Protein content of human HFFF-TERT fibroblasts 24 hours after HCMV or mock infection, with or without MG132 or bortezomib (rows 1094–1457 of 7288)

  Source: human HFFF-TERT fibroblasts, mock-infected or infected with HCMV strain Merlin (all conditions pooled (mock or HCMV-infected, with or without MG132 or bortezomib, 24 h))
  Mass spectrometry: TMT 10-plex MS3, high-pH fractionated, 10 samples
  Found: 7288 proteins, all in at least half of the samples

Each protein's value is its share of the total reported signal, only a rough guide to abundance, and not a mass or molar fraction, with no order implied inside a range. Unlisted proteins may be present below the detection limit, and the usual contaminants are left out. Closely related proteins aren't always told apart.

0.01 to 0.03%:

| gene | name | organism |
| --- | --- | --- |
| ABCC1 | Multidrug resistance-associated protein 1 | Homo sapiens |
| ACACA | Acetyl-CoA carboxylase 1 | Homo sapiens |
| ACAP2 | Arf-GAP with coiled-coil, ANK repeat and PH domain-containing protein 2 | Homo sapiens |
| ACAT2 | Acetyl-CoA acetyltransferase, cytosolic | Homo sapiens |
| ACOT9 | Acyl-coenzyme A thioesterase 9, mitochondrial | Homo sapiens |
| ACTR1B | Beta-centractin | Homo sapiens |
| ADA | Adenosine deaminase | Homo sapiens |
| ADD3 | Gamma-adducin | Homo sapiens |
| ADK | Adenosine kinase | Homo sapiens |
| ADSL | Adenylosuccinate lyase | Homo sapiens |
| AFG2A | ATPase family gene 2 protein homolog A | Homo sapiens |
| AGL | Glycogen debranching enzyme | Homo sapiens |
| AGPS | Alkyldihydroxyacetonephosphate synthase, peroxisomal | Homo sapiens |
| AHCTF1 | Protein ELYS | Homo sapiens |
| AHSA1 | Activator of 90 kDa heat shock protein ATPase homolog 1 | Homo sapiens |
| AIDA | Axin interactor, dorsalization-associated protein | Homo sapiens |
| AIP | AH receptor-interacting protein | Homo sapiens |
| AKAP11 | A-kinase anchor protein 11 | Homo sapiens |
| ALDH4A1 | Delta-1-pyrroline-5-carboxylate dehydrogenase, mitochondrial | Homo sapiens |
| AMPD2 | AMP deaminase 2 | Homo sapiens |
| ANKLE2 | Ankyrin repeat and LEM domain-containing protein 2 | Homo sapiens |
| ANKRD17 | Ankyrin repeat domain-containing protein 17 | Homo sapiens |
| ANLN | Anillin | Homo sapiens |
| ANO10 | Anoctamin-10 | Homo sapiens |
| ANP32B | Acidic leucine-rich nuclear phosphoprotein 32 family member B | Homo sapiens |
| AQR | RNA helicase aquarius | Homo sapiens |
| ARHGAP1 | Rho GTPase-activating protein 1 | Homo sapiens |
| ARHGAP17 | Rho GTPase-activating protein 17 | Homo sapiens |
| ARHGAP29 | Rho GTPase-activating protein 29 | Homo sapiens |
| ARHGEF12 | Rho guanine nucleotide exchange factor 12 | Homo sapiens |
| ARIH1 | E3 ubiquitin-protein ligase ARIH1 | Homo sapiens |
| ARL8B | ADP-ribosylation factor-like protein 8B | Homo sapiens |
| ARMT1 | Damage-control phosphatase ARMT1 | Homo sapiens |
| ATP1B3 | Sodium/potassium-transporting ATPase subunit beta-3 | Homo sapiens |
| ATP5IF1 | ATPase inhibitor, mitochondrial | Homo sapiens |
| ATP5PB | ATP synthase peripheral stalk subunit b, mitochondrial | Homo sapiens |
| ATP6V1B2 | V-type proton ATPase subunit B, brain isoform | Homo sapiens |
| ATP6V1E1 | V-type proton ATPase subunit E 1 | Homo sapiens |
| ATRX | Transcriptional regulator ATRX | Homo sapiens |
| BAG2 | BAG family molecular chaperone regulator 2 | Homo sapiens |
| BCAP29 | B-cell receptor-associated protein 29 | Homo sapiens |
| BLVRB | Flavin reductase (NADPH) | Homo sapiens |
| BZW2 | eIF5-mimic protein 1 | Homo sapiens |
| CACNA2D1 | Voltage-dependent calcium channel subunit alpha-2/delta-1 | Homo sapiens |
| CALM1 | Calmodulin | Homo sapiens |
| CAP2 | Adenylyl cyclase-associated protein 2 | Homo sapiens |
| CAPNS1 | Calpain small subunit 1 | Homo sapiens |
| CAPZA1 | F-actin-capping protein subunit alpha-1 | Homo sapiens |
| CAPZA2 | F-actin-capping protein subunit alpha-2 | Homo sapiens |
| CARM1 | Histone-arginine methyltransferase CARM1 | Homo sapiens |
| CAT | Catalase | Homo sapiens |
| CBX3 | Chromobox protein homolog 3 | Homo sapiens |
| CBX5 | Chromobox protein homolog 5 | Homo sapiens |
| CC2D1A | Coiled-coil and C2 domain-containing protein 1A | Homo sapiens |
| CCDC6 | Coiled-coil domain-containing protein 6 | Homo sapiens |
| CCDC88A | Girdin | Homo sapiens |
| CCDC93 | Coiled-coil domain-containing protein 93 | Homo sapiens |
| CCN1 | CCN family member 1 | Homo sapiens |
| CDH13 | Cadherin-13 | Homo sapiens |
| CDKN2AIP | CDKN2A-interacting protein | Homo sapiens |
| CHMP1A | Charged multivesicular body protein 1a | Homo sapiens |
| CIAPIN1 | Anamorsin | Homo sapiens |
| CMPK1 | UMP-CMP kinase | Homo sapiens |
| COBLL1 | Cordon-bleu protein-like 1 | Homo sapiens |
| COL14A1 | Collagen alpha-1(XIV) chain | Homo sapiens |
| COMT | Catechol O-methyltransferase | Homo sapiens |
| CORO1B | Coronin-1B | Homo sapiens |
| COX4I1 | Cytochrome c oxidase subunit 4 isoform 1, mitochondrial | Homo sapiens |
| CPNE1 | Copine-1 | Homo sapiens |
| CPSF6 | Cleavage and polyadenylation specificity factor subunit 6 | Homo sapiens |
| CREBBP | CREB-binding protein | Homo sapiens |
| CRYZ | Quinone oxidoreductase | Homo sapiens |
| CSRP2 | Cysteine and glycine-rich protein 2 | Homo sapiens |
| CSTF2T | Cleavage stimulation factor subunit 2 tau variant | Homo sapiens |
| CTNNBL1 | Beta-catenin-like protein 1 | Homo sapiens |
| CTPS1 | CTP synthase 1 | Homo sapiens |
| CUL4A | Cullin-4A | Homo sapiens |
| CUX1 | Homeobox protein cut-like 1 | Homo sapiens |
| CYB5R2 | NADH-cytochrome b5 reductase 2 | Homo sapiens |
| DAB2 | Disabled homolog 2 | Homo sapiens |
| DAP | Death-associated protein 1 | Homo sapiens |
| DBP | Major DNA-binding protein | Human cytomegalovirus |
| DDX19B | ATP-dependent RNA helicase DDX19B | Homo sapiens |
| DDX39A | ATP-dependent RNA helicase DDX39A | Homo sapiens |
| DDX6 | Probable ATP-dependent RNA helicase DDX6 | Homo sapiens |
| DNMBP | Dynamin-binding protein | Homo sapiens |
| DOCK5 | Dedicator of cytokinesis protein 5 | Homo sapiens |
| DRG1 | Developmentally-regulated GTP-binding protein 1 | Homo sapiens |
| ECI2 | Enoyl-CoA delta isomerase 2 | Homo sapiens |
| EHD4 | EH domain-containing protein 4 | Homo sapiens |
| EIF2AK2 | Interferon-induced, double-stranded RNA-activated protein kinase | Homo sapiens |
| EIF2AK4 | eIF-2-alpha kinase GCN2 | Homo sapiens |
| EIF2B1 | Translation initiation factor eIF2B subunit alpha | Homo sapiens |
| ELAC2 | Zinc phosphodiesterase ELAC protein 2 | Homo sapiens |
| ELMO2 | Engulfment and cell motility protein 2 | Homo sapiens |
| EMD | Emerin | Homo sapiens |
| ENO3 | Beta-enolase | Homo sapiens |
| EPHX1 | Epoxide hydrolase 1 | Homo sapiens |
| EPPK1 | Epiplakin | Homo sapiens |
| ERAP1 | Endoplasmic reticulum aminopeptidase 1 | Homo sapiens |
| ETFB | Electron transfer flavoprotein subunit beta | Homo sapiens |
| EXOC1 | Exocyst complex component 1 | Homo sapiens |
| EXOC4 | Exocyst complex component 4 | Homo sapiens |
| EXOC5 | Exocyst complex component 5 | Homo sapiens |
| EXOSC10 | Exosome complex component 10 | Homo sapiens |
| FAM114A2 | Protein FAM114A2 | Homo sapiens |
| FBLN1 | Fibulin-1 | Homo sapiens |
| FILIP1L | Filamin A-interacting protein 1-like | Homo sapiens |
| FKBP15 | FK506-binding protein 15 | Homo sapiens |
| FKBP2 | Peptidyl-prolyl cis-trans isomerase FKBP2 | Homo sapiens |
| FKBP8 | Peptidyl-prolyl cis-trans isomerase FKBP8 | Homo sapiens |
| FSTL1 | Follistatin-related protein 1 | Homo sapiens |
| FUBP3 | Far upstream element-binding protein 3 | Homo sapiens |
| FUS | RNA-binding protein FUS | Homo sapiens |
| FXR1 | RNA-binding protein FXR1 | Homo sapiens |
| G3BP2 | Ras GTPase-activating protein-binding protein 2 | Homo sapiens |
| GALNT2 | Polypeptide N-acetylgalactosaminyltransferase 2 | Homo sapiens |
| GBA1 | Lysosomal acid glucosylceramidase | Homo sapiens |
| GEMIN5 | Gem-associated protein 5 | Homo sapiens |
| GLS | Glutaminase kidney isoform, mitochondrial | Homo sapiens |
| GLYR1 | Cytokine-like nuclear factor N-PAC | Homo sapiens |
| GNAI2 | Guanine nucleotide-binding protein G(i) subunit alpha-2 | Homo sapiens |
| GNAS | Guanine nucleotide-binding protein G(s) subunit alpha isoforms XLas | Homo sapiens |
| GNB2 | Guanine nucleotide-binding protein G(I)/G(S)/G(T) subunit beta-2 | Homo sapiens |
| GNL2 | Nucleolar GTP-binding protein 2 | Homo sapiens |
| GNPDA1 | Glucosamine-6-phosphate deaminase 1 | Homo sapiens |
| GOLGA2 | Golgin subfamily A member 2 | Homo sapiens |
| GOLGA5 | Golgin subfamily A member 5 | Homo sapiens |
| GPATCH8 | G patch domain-containing protein 8 | Homo sapiens |
| GPD2 | Glycerol-3-phosphate dehydrogenase, mitochondrial | Homo sapiens |
| GPNMB | Transmembrane glycoprotein NMB | Homo sapiens |
| GSR | Glutathione reductase, mitochondrial | Homo sapiens |
| GSS | Glutathione synthetase | Homo sapiens |
| GSTM2 | Glutathione S-transferase Mu 2 | Homo sapiens |
| GTF3C1 | General transcription factor 3C polypeptide 1 | Homo sapiens |
| H1-0 | Histone H1.0 | Homo sapiens |
| H2BC20P | Putative histone H2B type 2-C | Homo sapiens |
| HEATR1 | HEAT repeat-containing protein 1 | Homo sapiens |
| HERC2 | E3 ubiquitin-protein ligase HERC2 | Homo sapiens |
| HERC4 | Probable E3 ubiquitin-protein ligase HERC4 | Homo sapiens |
| HK2 | Hexokinase-2 | Homo sapiens |
| HMGN1 | Non-histone chromosomal protein HMG-14 | Homo sapiens |
| HMOX1 | Heme oxygenase 1 | Homo sapiens |
| HNRNPA0 | Heterogeneous nuclear ribonucleoprotein A0 | Homo sapiens |
| HNRNPF | Heterogeneous nuclear ribonucleoprotein F | Homo sapiens |
| HNRNPH3 | Heterogeneous nuclear ribonucleoprotein H3 | Homo sapiens |
| HSPA4L | Heat shock 70 kDa protein 4L | Homo sapiens |
| HTRA1 | Serine protease HTRA1 | Homo sapiens |
| ICAM1 | Intercellular adhesion molecule 1 | Homo sapiens |
| IGFBP7 | Insulin-like growth factor-binding protein 7 | Homo sapiens |
| IK | Protein Red | Homo sapiens |
| INPP4B | Inositol polyphosphate 4-phosphatase type II | Homo sapiens |
| INPPL1 | Phosphatidylinositol 3,4,5-trisphosphate 5-phosphatase 2 | Homo sapiens |
| IPO9 | Importin-9 | Homo sapiens |
| IQGAP3 | Ras GTPase-activating-like protein IQGAP3 | Homo sapiens |
| ITGA2 | Integrin alpha-2 | Homo sapiens |
| JAK1 | Tyrosine-protein kinase JAK1 | Homo sapiens |
| KIF13B | Kinesin-like protein KIF13B | Homo sapiens |
| KIF1B | Kinesin-like protein KIF1B | Homo sapiens |
| KIF5A | Kinesin heavy chain isoform 5A | Homo sapiens |
| KIFBP | KIF-binding protein | Homo sapiens |
| KPNA3 | Importin subunit alpha-4 | Homo sapiens |
| KRT18 | Keratin, type I cytoskeletal 18 | Homo sapiens |
| LARP7 | La-related protein 7 | Homo sapiens |
| LEMD3 | Inner nuclear membrane protein Man1 | Homo sapiens |
| LETM1 | Mitochondrial proton/calcium exchanger protein | Homo sapiens |
| LIMCH1 | LIM and calponin homology domains-containing protein 1 | Homo sapiens |
| LMAN2 | Vesicular integral-membrane protein VIP36 | Homo sapiens |
| MANF | Mesencephalic astrocyte-derived neurotrophic factor | Homo sapiens |
| MAP7D1 | MAP7 domain-containing protein 1 | Homo sapiens |
| MCMBP | Mini-chromosome maintenance complex-binding protein | Homo sapiens |
| MCTS1 | Malignant T-cell-amplified sequence 1 | Homo sapiens |
| MDC1 | Mediator of DNA damage checkpoint protein 1 | Homo sapiens |
| ME1 | NADP-dependent malic enzyme | Homo sapiens |
| MFGE8 | Lactadherin | Homo sapiens |
| MICAL3 | [F-actin]-monooxygenase MICAL3 | Homo sapiens |
| MIF | Macrophage migration inhibitory factor | Homo sapiens |
| MLEC | Malectin | Homo sapiens |
| MMP14 | Matrix metalloproteinase-14 | Homo sapiens |
| MOXD1 | DBH-like monooxygenase protein 1 | Homo sapiens |
| MPI | Mannose-6-phosphate isomerase | Homo sapiens |
| MRE11 | Double-strand break repair protein MRE11 | Homo sapiens |
| MSH6 | DNA mismatch repair protein Msh6 | Homo sapiens |
| MTA2 | Metastasis-associated protein MTA2 | Homo sapiens |
| MTCL1 | Microtubule cross-linking factor 1 | Homo sapiens |
| NAA10 | N-alpha-acetyltransferase 10 | Homo sapiens |
| NACA | Nascent polypeptide-associated complex subunit alpha, muscle-specific form | Homo sapiens |
| NAP1L4 | Nucleosome assembly protein 1-like 4 | Homo sapiens |
| NBAS | NBAS subunit of NRZ tethering complex | Homo sapiens |
| NCOR2 | Nuclear receptor corepressor 2 | Homo sapiens |
| NDRG1 | Protein NDRG1 | Homo sapiens |
| NDUFV3 | NADH dehydrogenase [ubiquinone] flavoprotein 3, mitochondrial | Homo sapiens |
| NEMF | Ribosome quality control complex subunit NEMF | Homo sapiens |
| NIT2 | Omega-amidase NIT2 | Homo sapiens |
| NOC3L | Nucleolar complex protein 3 homolog | Homo sapiens |
| NOP2 | 28S rRNA (cytosine(4447)-C(5))-methyltransferase | Homo sapiens |
| NOTCH2 | Neurogenic locus notch homolog protein 2 | Homo sapiens |
| NPC1 | NPC intracellular cholesterol transporter 1 | Homo sapiens |
| NSDHL | Sterol-4-alpha-carboxylate 3-dehydrogenase, decarboxylating | Homo sapiens |
| NSFL1C | NSFL1 cofactor p47 | Homo sapiens |
| NUFIP2 | FMR1-interacting protein NUFIP2 | Homo sapiens |
| NUP107 | Nuclear pore complex protein Nup107 | Homo sapiens |
| NUP155 | Nuclear pore complex protein Nup155 | Homo sapiens |
| NUP205 | Nuclear pore complex protein Nup205 | Homo sapiens |
| NUP214 | Nuclear pore complex protein Nup214 | Homo sapiens |
| NXF1 | Nuclear RNA export factor 1 | Homo sapiens |
| OGA | Protein O-GlcNAcase | Homo sapiens |
| OGT | UDP-N-acetylglucosamine--peptide N-acetylglucosaminyltransferase 110 kDa subunit | Homo sapiens |
| P3H1 | Prolyl 3-hydroxylase 1 | Homo sapiens |
| PAPSS1 | Bifunctional 3'-phosphoadenosine 5'-phosphosulfate synthase 1 | Homo sapiens |
| PARP14 | Protein mono-ADP-ribosyltransferase PARP14 | Homo sapiens |
| PBRM1 | Protein polybromo-1 | Homo sapiens |
| PCNP | PEST proteolytic signal-containing nuclear protein | Homo sapiens |
| PDGFRB | Platelet-derived growth factor receptor beta | Homo sapiens |
| PEAK1 | Inactive tyrosine-protein kinase PEAK1 | Homo sapiens |
| PEBP1 | Phosphatidylethanolamine-binding protein 1 | Homo sapiens |
| PEX14 | Peroxisomal membrane protein PEX14 | Homo sapiens |
| PFKL | ATP-dependent 6-phosphofructokinase, liver type | Homo sapiens |
| PGLS | 6-phosphogluconolactonase | Homo sapiens |
| PIP4K2B | Phosphatidylinositol 5-phosphate 4-kinase type-2 beta | Homo sapiens |
| PITPNA | Phosphatidylinositol transfer protein alpha isoform | Homo sapiens |
| PLOD3 | Multifunctional procollagen lysine hydroxylase and glycosyltransferase LH3 | Homo sapiens |
| PMM2 | Phosphomannomutase 2 | Homo sapiens |
| PNP | Purine nucleoside phosphorylase | Homo sapiens |
| POGLUT3 | Protein O-glucosyltransferase 3 | Homo sapiens |
| PPA2 | Inorganic pyrophosphatase 2, mitochondrial | Homo sapiens |
| PPFIA1 | Liprin-alpha-1 | Homo sapiens |
| PPID | Peptidyl-prolyl cis-trans isomerase D | Homo sapiens |
| PPM1G | Protein phosphatase 1G | Homo sapiens |
| PPME1 | Protein phosphatase methylesterase 1 | Homo sapiens |
| PPP6R3 | Serine/threonine-protein phosphatase 6 regulatory subunit 3 | Homo sapiens |
| PRDX3 | Thioredoxin-dependent peroxide reductase, mitochondrial | Homo sapiens |
| PRDX4 | Peroxiredoxin-4 | Homo sapiens |
| PREPL | Prolyl endopeptidase-like | Homo sapiens |
| PRKAA1 | 5'-AMP-activated protein kinase catalytic subunit alpha-1 | Homo sapiens |
| PRKAR1A | cAMP-dependent protein kinase type I-alpha regulatory subunit | Homo sapiens |
| PRKCA | Protein kinase C alpha type | Homo sapiens |
| PRKCD | Protein kinase C delta type | Homo sapiens |
| PRP4K | Serine/threonine-protein kinase PRP4 homolog | Homo sapiens |
| PRPF19 | Pre-mRNA-processing factor 19 | Homo sapiens |
| PRPF40A | Pre-mRNA-processing factor 40 homolog A | Homo sapiens |
| PRRC2A | Protein PRRC2A | Homo sapiens |
| PSMB1 | Proteasome subunit beta type-1 | Homo sapiens |
| PSMB7 | Proteasome subunit beta type-7 | Homo sapiens |
| PSMD5 | 26S proteasome non-ATPase regulatory subunit 5 | Homo sapiens |
| PSMD6 | 26S proteasome non-ATPase regulatory subunit 6 | Homo sapiens |
| PSMD9 | 26S proteasome non-ATPase regulatory subunit 9 | Homo sapiens |
| PSME2 | Proteasome activator complex subunit 2 | Homo sapiens |
| PTBP3 | Polypyrimidine tract-binding protein 3 | Homo sapiens |
| PTGR1 | Prostaglandin reductase 1 | Homo sapiens |
| PTPN1 | Tyrosine-protein phosphatase non-receptor type 1 | Homo sapiens |
| PTPN13 | Tyrosine-protein phosphatase non-receptor type 13 | Homo sapiens |
| RAB11FIP5 | Rab11 family-interacting protein 5 | Homo sapiens |
| RAB14 | Ras-related protein Rab-14 | Homo sapiens |
| RALB | Ras-related protein Ral-B | Homo sapiens |
| RALY | RNA-binding protein Raly | Homo sapiens |
| RAP1BL | Ras-related protein Rap-1b-like protein | Homo sapiens |
| RAPH1 | Ras-associated and pleckstrin homology domains-containing protein 1 | Homo sapiens |
| RBBP6 | E3 ubiquitin-protein ligase RBBP6 | Homo sapiens |
| RBM12 | RNA-binding protein 12 | Homo sapiens |
| RBM8A | RNA-binding protein 8A | Homo sapiens |
| RCC2 | Protein RCC2 | Homo sapiens |
| RIPK1 | Receptor-interacting serine/threonine-protein kinase 1 | Homo sapiens |
| RMDN1 | Regulator of microtubule dynamics protein 1 | Homo sapiens |
| RNF40 | E3 ubiquitin-protein ligase BRE1B | Homo sapiens |
| RNH1 | Ribonuclease inhibitor | Homo sapiens |
| RPL11 | Large ribosomal subunit protein uL5 | Homo sapiens |
| RPL27A | Large ribosomal subunit protein uL15 | Homo sapiens |
| RPL38 | Large ribosomal subunit protein eL38 | Homo sapiens |
| RPS12 | Small ribosomal subunit protein eS12 | Homo sapiens |
| RPS20 | Small ribosomal subunit protein uS10 | Homo sapiens |
| RPS21 | Small ribosomal subunit protein eS21 | Homo sapiens |
| RPS5 | Small ribosomal subunit protein uS7 | Homo sapiens |
| RRM1 | Ribonucleoside-diphosphate reductase large subunit | Homo sapiens |
| RSF1 | Remodeling and spacing factor 1 | Homo sapiens |
| RTCA | RNA 3'-terminal phosphate cyclase | Homo sapiens |
| RTF2 | Replication termination factor 2 | Homo sapiens |
| SACM1L | Phosphatidylinositol-3-phosphatase SAC1 | Homo sapiens |
| SAMHD1 | Deoxynucleoside triphosphate triphosphohydrolase SAMHD1 | Homo sapiens |
| SAP18 | Histone deacetylase complex subunit SAP18 | Homo sapiens |
| SAR1A | Small COPII coat GTPase SAR1A | Homo sapiens |
| SART3 | Spliceosome associated factor 3, U4/U6 recycling protein | Homo sapiens |
| SCRN1 | Secernin-1 | Homo sapiens |
| SCYL1 | N-terminal kinase-like protein | Homo sapiens |
| SDHA | Succinate dehydrogenase [ubiquinone] flavoprotein subunit, mitochondrial | Homo sapiens |
| SDHB | Succinate dehydrogenase [ubiquinone] iron-sulfur subunit, mitochondrial | Homo sapiens |
| SEC16A | Protein transport protein Sec16A | Homo sapiens |
| SEPTIN10 | Septin-10 | Homo sapiens |
| SET | Protein SET | Homo sapiens |
| SF3A2 | Splicing factor 3A subunit 2 | Homo sapiens |
| SF3A3 | Splicing factor 3A subunit 3 | Homo sapiens |
| SH3BGRL | Adapter SH3BGRL | Homo sapiens |
| SH3BGRL3 | SH3 domain-binding glutamic acid-rich-like protein 3 | Homo sapiens |
| SIN3A | Paired amphipathic helix protein Sin3a | Homo sapiens |
| SIPA1L1 | Signal-induced proliferation-associated 1-like protein 1 | Homo sapiens |
| SKP1 | S-phase kinase-associated protein 1 | Homo sapiens |
| SLC25A4 | ADP/ATP translocase 1 | Homo sapiens |
| SLC44A2 | Choline transporter-like protein 2 | Homo sapiens |
| SLC4A1AP | Kanadaptin | Homo sapiens |
| SMARCC1 | SWI/SNF complex subunit SMARCC1 | Homo sapiens |
| SMS | Spermine synthase | Homo sapiens |
| SNAP23 | Synaptosomal-associated protein 23 | Homo sapiens |
| SNRPA1 | U2 small nuclear ribonucleoprotein A' | Homo sapiens |
| SNRPB | Small nuclear ribonucleoprotein-associated proteins B and B' | Homo sapiens |
| SNTB2 | Beta-2-syntrophin | Homo sapiens |
| SNX3 | Sorting nexin-3 | Homo sapiens |
| SOD1 | Superoxide dismutase [Cu-Zn] | Homo sapiens |
| SPECC1L | Cytospin-A | Homo sapiens |
| SPTBN2 | Spectrin beta chain, non-erythrocytic 2 | Homo sapiens |
| SPTBN4 | Spectrin beta chain, non-erythrocytic 4 | Homo sapiens |
| SRI | Sorcin | Homo sapiens |
| SRP68 | Signal recognition particle subunit SRP68 | Homo sapiens |
| SRRM2 | Serine/arginine repetitive matrix protein 2 | Homo sapiens |
| SRSF4 | Serine/arginine-rich splicing factor 4 | Homo sapiens |
| STAT3 | Signal transducer and activator of transcription 3 | Homo sapiens |
| STAU1 | Double-stranded RNA-binding protein Staufen homolog 1 | Homo sapiens |
| STK24 | Serine/threonine-protein kinase 24 | Homo sapiens |
| STRAP | Serine-threonine kinase receptor-associated protein | Homo sapiens |
| STXBP1 | Syntaxin-binding protein 1 | Homo sapiens |
| SUCLA2 | Succinate--CoA ligase [ADP-forming] subunit beta, mitochondrial | Homo sapiens |
| SUCLG1 | Succinate--CoA ligase [ADP/GDP-forming] subunit alpha, mitochondrial | Homo sapiens |
| SYMPK | Symplekin | Homo sapiens |
| SYNE3 | Nesprin-3 | Homo sapiens |
| TAOK3 | Serine/threonine-protein kinase TAO3 | Homo sapiens |
| TBCA | Tubulin-specific chaperone A | Homo sapiens |
| TBL2 | Transducin beta-like protein 2 | Homo sapiens |
| TCERG1 | Transcription elongation regulator 1 | Homo sapiens |
| TDRD7 | Tudor domain-containing protein 7 | Homo sapiens |
| THOC1 | THO complex subunit 1 | Homo sapiens |
| TIMM44 | Mitochondrial import inner membrane translocase subunit TIM44 | Homo sapiens |
| TJP2 | Tight junction protein 2 | Homo sapiens |
| TM9SF3 | Transmembrane 9 superfamily member 3 | Homo sapiens |
| TMEM263 | Transmembrane protein 263 | Homo sapiens |
| TMPO | Lamina-associated polypeptide 2, isoform alpha | Homo sapiens |
| TNIK | TRAF2 and NCK-interacting protein kinase | Homo sapiens |
| TPM2 | Tropomyosin beta chain | Homo sapiens |
| TRAP1 | Heat shock protein 75 kDa, mitochondrial | Homo sapiens |
| TRIM16 | Tripartite motif-containing protein 16 | Homo sapiens |
| TRIP10 | Cdc42-interacting protein 4 | Homo sapiens |
| TRIP6 | Thyroid receptor-interacting protein 6 | Homo sapiens |
| TTC1 | Tetratricopeptide repeat protein 1 | Homo sapiens |
| TUBA1C | Tubulin alpha-1C chain | Homo sapiens |
| TUBA4A | Tubulin alpha-4A chain | Homo sapiens |
| TXNDC12 | Thioredoxin domain-containing protein 12 | Homo sapiens |
| U2AF2 | Splicing factor U2AF 65 kDa subunit | Homo sapiens |
| UBA3 | NEDD8-activating enzyme E1 catalytic subunit | Homo sapiens |
| UBE2I | SUMO-conjugating enzyme UBC9 | Homo sapiens |
| UBE2L3 | Ubiquitin-conjugating enzyme E2 L3 | Homo sapiens |
| UBE2Z | Ubiquitin-conjugating enzyme E2 Z | Homo sapiens |
| UBR5 | E3 ubiquitin-protein ligase UBR5 | Homo sapiens |
| UMPS | Uridine 5'-monophosphate synthase | Homo sapiens |
| UQCRB | Cytochrome b-c1 complex subunit 7 | Homo sapiens |
| UQCRC1 | Cytochrome b-c1 complex subunit 1, mitochondrial | Homo sapiens |
| US22 | Tegument protein US22 | Human cytomegalovirus |
| USP8 | Ubiquitin carboxyl-terminal hydrolase 8 | Homo sapiens |
| VPS26A | Vacuolar protein sorting-associated protein 26A | Homo sapiens |
| VPS41 | Vacuolar protein sorting-associated protein 41 homolog | Homo sapiens |
| WAPL | Wings apart-like protein homolog | Homo sapiens |
| WDR44 | WD repeat-containing protein 44 | Homo sapiens |
| XRN1 | 5'-3' exoribonuclease 1 | Homo sapiens |
| YAP1 | Transcriptional coactivator YAP1 | Homo sapiens |
| YTHDC1 | YTH domain-containing protein 1 | Homo sapiens |
| ZMPSTE24 | CAAX prenyl protease 1 homolog | Homo sapiens |
| ZRANB2 | Zinc finger Ran-binding domain-containing protein 2 | Homo sapiens |